Title: Macaca fascicularis EGM_01585 – Nucleoprotein TPR [G7NXF1]

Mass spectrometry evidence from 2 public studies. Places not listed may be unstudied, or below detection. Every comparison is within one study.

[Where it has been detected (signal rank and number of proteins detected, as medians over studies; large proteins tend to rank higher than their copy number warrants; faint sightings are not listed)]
* cerebral cortex — #590 of 5300 (1 study)
* spinal cord — #730 of 5200 (1 study)
* liver — #2600 of 4300 (1 study)